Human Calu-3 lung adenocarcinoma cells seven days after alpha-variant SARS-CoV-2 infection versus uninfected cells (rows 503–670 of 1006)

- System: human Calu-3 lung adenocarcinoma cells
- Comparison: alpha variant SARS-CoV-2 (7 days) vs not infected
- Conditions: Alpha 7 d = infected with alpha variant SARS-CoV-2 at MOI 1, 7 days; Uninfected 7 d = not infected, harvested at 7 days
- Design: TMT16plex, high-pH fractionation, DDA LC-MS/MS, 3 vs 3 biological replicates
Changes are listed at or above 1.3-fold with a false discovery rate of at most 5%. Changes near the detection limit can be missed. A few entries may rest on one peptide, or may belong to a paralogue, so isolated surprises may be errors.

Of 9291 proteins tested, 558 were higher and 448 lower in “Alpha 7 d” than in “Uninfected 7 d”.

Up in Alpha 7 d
- NFIX (Nuclear factor 1 X-type)	1.5-fold, 3/3 agree, q=0.001
- CLCN2 (Chloride channel protein 2)	1.5-fold, 3/3 agree, q=0.002
- DUSP14 (Dual specificity protein phosphatase 14)	1.5-fold, 3/3 agree, q=0.0004
- FERMT3 (Fermitin family homolog 3)	1.5-fold, 3/3 agree, q=0.008
- NTN4 (Netrin-4)	1.5-fold, 3/3 agree, q=0.002
- RND3 (Rho-related GTP-binding protein RhoE)	1.5-fold, 3/3 agree, q=0.0004
- XPOT (Exportin-T)	1.5-fold, 3/3 agree, q=0.004
- PSME2 (Proteasome activator complex subunit 2)	1.5-fold, 3/3 agree, q=0.004
- IKZF3 (Zinc finger protein Aiolos)	1.5-fold, 3/3 agree, q=0.0004
- NNMT (Nicotinamide N-methyltransferase)	1.5-fold, 3/3 agree, q=0.0009
- ARK2N (Protein ARK2N)	1.5-fold, 3/3 agree, q=0.0002
- ATAD3B (ATPase family AAA domain-containing protein 3B)	1.5-fold, 3/3 agree, q=0.001
- SLC25A26 (Mitochondrial S-adenosylmethionine carrier protein)	1.5-fold, 3/3 agree, q=0.02
- STAT2 (Signal transducer and activator of transcription 2)	1.5-fold, 3/3 agree, q=0.0004
- NOMO1 (BOS complex subunit NOMO1)	1.5-fold, 3/3 agree, q=0.0004
- IVL (Involucrin)	1.5-fold, 3/3 agree, q=0.0001
- GDF15 (Growth/differentiation factor 15)	1.5-fold, 3/3 agree, q=0.0005
- RASSF1 (Ras association domain-containing protein 1)	1.5-fold, 3/3 agree, q=0.006
- PODXL (Podocalyxin)	1.5-fold, 3/3 agree, q=0.01
- ABTB2 (Ankyrin repeat and BTB/POZ domain-containing protein 2)	1.5-fold, 3/3 agree, q=0.0004
- P3H2 (Prolyl 3-hydroxylase 2)	1.5-fold, 3/3 agree, q=0.0006
- ITPRIPL2 (Inositol 1,4,5-trisphosphate receptor-interacting protein-like 2)	1.5-fold, 3/3 agree, q=0.001
- PSME1 (Proteasome activator complex subunit 1)	1.5-fold, 3/3 agree, q=0.0004
- CASP7 (Caspase-7)	1.5-fold, 3/3 agree, q=0.001
- CGRRF1 (Cell growth regulator with RING finger domain protein 1)	1.5-fold, 3/3 agree, q=0.004
- TMEM132A (Transmembrane protein 132A)	1.5-fold, 3/3 agree, q=0.008
- XRCC3 (DNA repair protein XRCC3)	1.5-fold, 3/3 agree, q=0.0009
- TAGLN (Transgelin)	1.5-fold, 3/3 agree, q=0.002
- HS3ST1 (Heparan sulfate glucosamine 3-O-sulfotransferase 1)	1.5-fold, 3/3 agree, q=0.0005
- SLC1A4 (Neutral amino acid transporter A)	1.5-fold, 3/3 agree, q=0.0007
- KCNH4 (Voltage-gated delayed rectifier potassium channel KCNH4)	1.5-fold, 3/3 agree, q=0.01
- METTL16 (RNA N(6)-adenosine-methyltransferase METTL16)	1.5-fold, 3/3 agree, q=0.002
- DHPS (Deoxyhypusine synthase)	1.5-fold, 3/3 agree, q=0.0002
- LAMA3 (Laminin subunit alpha-3)	1.5-fold, 3/3 agree, q=0.0004
- MUC5B (Mucin-5B)	1.5-fold, 3/3 agree, q=0.02
- YRDC (Threonylcarbamoyl-AMP synthase)	1.5-fold, 3/3 agree, q=0.0005
- ENO3 (Beta-enolase)	1.5-fold, 3/3 agree, q=0.01
- BCAM (Basal cell adhesion molecule)	1.5-fold, 3/3 agree, q=0.0002
- CDC6 (Cell division control protein 6 homolog)	1.5-fold, 3/3 agree, q=0.0005
- CT83 (Kita-kyushu lung cancer antigen 1)	1.5-fold, 3/3 agree, q=0.002
- PSMG4 (Proteasome assembly chaperone 4)	1.5-fold, 3/3 agree, q=0.05
- TMEM167B (Protein kish-B)	1.5-fold, 3/3 agree, q=0.02
- CLCN4 (H(+)/Cl(-) exchange transporter 4)	1.5-fold, 3/3 agree, q=0.002
- MTG2 (Mitochondrial ribosome-associated GTPase 2)	1.5-fold, 3/3 agree, q=0.0009
- PANX1 (Pannexin-1)	1.5-fold, 3/3 agree, q=0.01
- IL4I1 (L-amino-acid oxidase)	1.5-fold, 3/3 agree, q=0.0004
- RAB5IF (GEL complex subunit OPTI)	1.5-fold, 3/3 agree, q=0.02
- TMEM47 (Transmembrane protein 47)	1.5-fold, 3/3 agree, q=0.02
- DUSP4 (Dual specificity protein phosphatase 4)	1.5-fold, 3/3 agree, q=0.002
- MYADM (Myeloid-associated differentiation marker)	1.5-fold, 3/3 agree, q=0.02
- PLEKHA4 (Pleckstrin homology domain-containing family A member 4)	1.5-fold, 3/3 agree, q=0.001
- SLC41A3 (Solute carrier family 41 member 3)	1.5-fold, 3/3 agree, q=0.008
- DDX54 (ATP-dependent RNA helicase DDX54)	1.5-fold, 3/3 agree, q=0.0002
- KLF16 (Krueppel-like factor 16)	1.5-fold, 3/3 agree, q=0.001
- TUBE1 (Tubulin epsilon chain)	1.5-fold, 3/3 agree, q=0.0004
- ZC3HAV1 (Zinc finger CCCH-type antiviral protein 1)	1.5-fold, 3/3 agree, q=0.0002
- PRNP (Major prion protein)	1.5-fold, 3/3 agree, q=0.002
- SNAPC1 (snRNA-activating protein complex subunit 1)	1.5-fold, 3/3 agree, q=0.0005
- LAMA4 (Laminin subunit alpha-4)	1.5-fold, 3/3 agree, q=0.0003
- HPDL (4-hydroxyphenylpyruvate dioxygenase-like protein)	1.4-fold, 3/3 agree, q=0.0007
- APOBEC3G (DNA dC->dU-editing enzyme APOBEC-3G)	1.4-fold, 3/3 agree, q=0.001
- FNDC3B (Fibronectin type III domain-containing protein 3B)	1.4-fold, 3/3 agree, q=0.0005
- NOMO3 (BOS complex subunit NOMO3)	1.4-fold, 3/3 agree, q=0.0002
- RBMS2 (RNA-binding motif, single-stranded-interacting protein 2)	1.4-fold, 3/3 agree, q=0.0004
- TNFAIP2 (Tumor necrosis factor alpha-induced protein 2)	1.4-fold, 3/3 agree, q=0.0003
- LARP6 (La-related protein 6)	1.4-fold, 3/3 agree, q=0.006
- SCNM1 (Sodium channel modifier 1)	1.4-fold, 3/3 agree, q=0.002
- L3HYPDH (Trans-3-hydroxy-L-proline dehydratase)	1.4-fold, 3/3 agree, q=0.002
- ANGPTL4 (Angiopoietin-related protein 4)	1.4-fold, 3/3 agree, q=0.002
- NAGS (N-acetylglutamate synthase, mitochondrial)	1.4-fold, 3/3 agree, q=0.0007
- POLR3C (DNA-directed RNA polymerase III subunit RPC3)	1.4-fold, 3/3 agree, q=0.0005
- GTPBP4 (GTP-binding protein 4)	1.4-fold, 3/3 agree, q=0.0002
- GTF2B (Transcription initiation factor IIB)	1.4-fold, 3/3 agree, q=0.0003
- RNF31 (E3 ubiquitin-protein ligase RNF31)	1.4-fold, 3/3 agree, q=0.0009
- NUB1 (NEDD8 ultimate buster 1)	1.4-fold, 3/3 agree, q=0.0004
- TRIM14 (Tripartite motif-containing protein 14)	1.4-fold, 3/3 agree, q=0.0005
- TMEM92 (Transmembrane protein 92)	1.4-fold, 3/3 agree, q=0.0005
- CBLC (E3 ubiquitin-protein ligase CBL-C)	1.4-fold, 3/3 agree, q=0.01
- MB21D2 (Nucleotidyltransferase MB21D2)	1.4-fold, 3/3 agree, q=0.0004
- PRSS22 (Brain-specific serine protease 4)	1.4-fold, 3/3 agree, q=0.0005
- CD81 (CD81 antigen)	1.4-fold, 3/3 agree, q=0.0003
- NOCT (Nocturnin)	1.4-fold, 3/3 agree, q=0.003
- LCN2 (Neutrophil gelatinase-associated lipocalin)	1.4-fold, 3/3 agree, q=0.001
- DCUN1D5 (DCN1-like protein 5)	1.4-fold, 3/3 agree, q=0.0007

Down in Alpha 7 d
- CTBS (Di-N-acetylchitobiase)	1.4-fold, 3/3 agree, q=0.0005
- MGST3 (Glutathione S-transferase 3, mitochondrial)	1.4-fold, 3/3 agree, q=0.001
- TUBB4A (Tubulin beta-4A chain)	1.4-fold, 3/3 agree, q=0.04
- SLC39A6 (Zinc transporter ZIP6)	1.4-fold, 3/3 agree, q=0.0007
- VPS13C (Intermembrane lipid transfer protein VPS13C)	1.4-fold, 3/3 agree, q=0.001
- NBEAL1 (Neurobeachin-like protein 1)	1.4-fold, 3/3 agree, q=0.001
- TFRC (Transferrin receptor protein 1)	1.4-fold, 3/3 agree, q=0.0004
- TBC1D8B (TBC1 domain family member 8B)	1.4-fold, 3/3 agree, q=0.0004
- SELENBP1 (Methanethiol oxidase)	1.4-fold, 3/3 agree, q=0.0004
- SUGCT (Succinyl-CoA:glutarate CoA-transferase)	1.4-fold, 3/3 agree, q=0.001
- FABP3 (Fatty acid-binding protein, heart)	1.4-fold, 3/3 agree, q=0.0005
- WBP2 (WW domain-binding protein 2)	1.4-fold, 3/3 agree, q=0.0003
- SPATA2L (Spermatogenesis-associated protein 2-like protein)	1.4-fold, 3/3 agree, q=0.004
- IDNK (Probable gluconokinase)	1.4-fold, 3/3 agree, q=0.0004
- NEBL (Nebulette)	1.4-fold, 3/3 agree, q=0.0006
- ARL4C (ADP-ribosylation factor-like protein 4C)	1.4-fold, 3/3 agree, q=0.003
- EHBP1L1 (EH domain-binding protein 1-like protein 1)	1.4-fold, 3/3 agree, q=0.0006
- CTSB (Cathepsin B)	1.4-fold, 3/3 agree, q=0.0009
- REPS2 (RalBP1-associated Eps domain-containing protein 2)	1.4-fold, 3/3 agree, q=0.0004
- CDKN2AIPNL (CDKN2AIP N-terminal-like protein)	1.4-fold, 3/3 agree, q=0.003
- HMGCS1 (Hydroxymethylglutaryl-CoA synthase, cytoplasmic)	1.4-fold, 3/3 agree, q=0.0004
- CCDC88A (Girdin)	1.4-fold, 3/3 agree, q=0.0006
- ATM (Serine-protein kinase ATM)	1.4-fold, 3/3 agree, q=0.0008
- IDI1 (Isopentenyl-diphosphate Delta-isomerase 1)	1.4-fold, 3/3 agree, q=0.002
- ENDOG (Endonuclease G, mitochondrial)	1.4-fold, 3/3 agree, q=0.0007
- RHOC (Rho-related GTP-binding protein RhoC)	1.4-fold, 3/3 agree, q=0.02
- SPA17 (Sperm surface protein Sp17)	1.4-fold, 3/3 agree, q=0.001
- CCDC28B (Coiled-coil domain-containing protein 28B)	1.4-fold, 3/3 agree, q=0.009
- AGR3 (Anterior gradient protein 3)	1.4-fold, 3/3 agree, q=0.001
- DCAF6 (DDB1- and CUL4-associated factor 6)	1.4-fold, 3/3 agree, q=0.0003
- FERRY3 (Ferry endosomal RAB5 effector complex subunit 3)	1.4-fold, 3/3 agree, q=0.0003
- CTSC (Dipeptidyl peptidase 1)	1.4-fold, 3/3 agree, q=0.002
- AKR1C3 (Aldo-keto reductase family 1 member C3)	1.4-fold, 3/3 agree, q=0.0004
- SERF2 (Small EDRK-rich factor 2)	1.4-fold, 3/3 agree, q=0.003
- RALGAPA2 (Ral GTPase-activating protein subunit alpha-2)	1.4-fold, 3/3 agree, q=0.0004
- SVBP (Small vasohibin-binding protein)	1.4-fold, 3/3 agree, q=0.002
- AGA (N(4)-(beta-N-acetylglucosaminyl)-L-asparaginase)	1.4-fold, 3/3 agree, q=0.0005
- FADS2 (Acyl-CoA 6-desaturase)	1.4-fold, 3/3 agree, q=0.02
- CRYZ (Quinone oxidoreductase)	1.4-fold, 3/3 agree, q=0.0007
- BAIAP2L2 (BAR/IMD domain-containing adapter protein 2-like 2)	1.4-fold, 3/3 agree, q=0.0004
- AUH (Methylglutaconyl-CoA hydratase, mitochondrial)	1.4-fold, 3/3 agree, q=0.0007
- RCAN3 (Calcipressin-3)	1.4-fold, 3/3 agree, q=0.002
- PSAP (Prosaposin)	1.4-fold, 3/3 agree, q=0.006
- C5orf24 (UPF0461 protein C5orf24)	1.4-fold, 3/3 agree, q=0.0004
- PARP4 (Protein mono-ADP-ribosyltransferase PARP4)	1.4-fold, 3/3 agree, q=0.0003
- FGFR3 (Fibroblast growth factor receptor 3)	1.4-fold, 3/3 agree, q=0.001
- PAM (Peptidyl-glycine alpha-amidating monooxygenase)	1.4-fold, 3/3 agree, q=0.0004
- DHRS1 (Dehydrogenase/reductase SDR family member 1)	1.4-fold, 3/3 agree, q=0.005
- ZDHHC13 (Palmitoyltransferase ZDHHC13)	1.4-fold, 3/3 agree, q=0.003
- GJA1 (Gap junction alpha-1 protein)	1.4-fold, 3/3 agree, q=0.01
- UGGT1 (UDP-glucose:glycoprotein glucosyltransferase 1)	1.4-fold, 3/3 agree, q=0.0004
- GLG1 (Golgi apparatus protein 1)	1.4-fold, 3/3 agree, q=0.0003
- GALM (Galactose mutarotase)	1.4-fold, 3/3 agree, q=0.003
- OR52N1 (Olfactory receptor 52N1)	1.4-fold, 3/3 agree, q=0.001
- CDC42BPA (Serine/threonine-protein kinase MRCK alpha)	1.4-fold, 3/3 agree, q=0.0004
- CASP9 (Caspase-9)	1.4-fold, 3/3 agree, q=0.0004
- H1-5 (Histone H1.5)	1.4-fold, 3/3 agree, q=0.02
- JMJD8 (JmjC domain-containing protein 8)	1.4-fold, 3/3 agree, q=0.001
- UNG (Uracil-DNA glycosylase)	1.4-fold, 3/3 agree, q=0.007
- CLN8 (Protein CLN8)	1.4-fold, 3/3 agree, q=0.001
- FAM110C (Protein FAM110C)	1.4-fold, 3/3 agree, q=0.008
- APLF (Aprataxin and PNK-like factor)	1.4-fold, 3/3 agree, q=0.0004
- MYL12B (Myosin regulatory light chain 12B)	1.4-fold, 3/3 agree, q=0.007
- ATP2B4 (Plasma membrane calcium-transporting ATPase 4)	1.4-fold, 3/3 agree, q=0.001
- MPP7 (MAGUK p55 subfamily member 7)	1.4-fold, 3/3 agree, q=0.0004
- ARRB1 (Beta-arrestin-1)	1.4-fold, 3/3 agree, q=0.0003
- OCC1 (Overexpressed in colon carcinoma 1 protein)	1.4-fold, 3/3 agree, q=0.007
- CAPN5 (Calpain-5)	1.4-fold, 3/3 agree, q=0.0007
- PBXIP1 (Pre-B-cell leukemia transcription factor-interacting protein 1)	1.4-fold, 3/3 agree, q=0.001
- CD63 (CD63 antigen)	1.4-fold, 3/3 agree, q=0.004
- MAP3K15 (Mitogen-activated protein kinase kinase kinase 15)	1.4-fold, 3/3 agree, q=0.007
- GAMT (Guanidinoacetate N-methyltransferase)	1.4-fold, 3/3 agree, q=0.002
- UBE2Q2 (Ubiquitin-conjugating enzyme E2 Q2)	1.4-fold, 3/3 agree, q=0.0004
- GLT8D1 (Glycosyltransferase 8 domain-containing protein 1)	1.4-fold, 3/3 agree, q=0.0009
- TRPV4 (Transient receptor potential cation channel subfamily V member 4)	1.4-fold, 3/3 agree, q=0.0004
- TRIM29 (Tripartite motif-containing protein 29)	1.4-fold, 3/3 agree, q=0.02
- DNAH7 (Dynein axonemal heavy chain 7)	1.4-fold, 3/3 agree, q=0.008
- ARSL (Arylsulfatase L)	1.4-fold, 3/3 agree, q=0.0004
- ABTB1 (Ankyrin repeat and BTB/POZ domain-containing protein 1)	1.4-fold, 3/3 agree, q=0.02
- NUDT12 (NAD-capped RNA hydrolase NUDT12)	1.4-fold, 3/3 agree, q=0.0004
- ITFG1 (T-cell immunomodulatory protein)	1.4-fold, 3/3 agree, q=0.0006
- CLUAP1 (Clusterin-associated protein 1)	1.4-fold, 3/3 agree, q=0.0004
- LMO4 (LIM domain transcription factor LMO4)	1.4-fold, 3/3 agree, q=0.0004
- ARL10 (ADP-ribosylation factor-like protein 10)	1.4-fold, 3/3 agree, q=0.0006